## NAGly 18:1

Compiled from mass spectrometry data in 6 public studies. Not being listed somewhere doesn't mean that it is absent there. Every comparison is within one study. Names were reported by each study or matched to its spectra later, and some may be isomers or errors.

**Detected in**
blood plasma (Homo sapiens)  2 studies
bronchoalveolar lavage fluid (Macaca mulatta)  1 study
blood plasma (Macaca mulatta)  1 study
left lung (Macaca mulatta)  1 study
right lung (Macaca mulatta)  1 study
trachea (Macaca mulatta)  1 study
adipose tissue (Mus musculus)  1 study
blood plasma (Ovis aries)  1 study
adipose tissue (Ovis aries)  1 study
uterine artery (Ovis aries)  1 study
hypothalamus (Rattus norvegicus)  1 study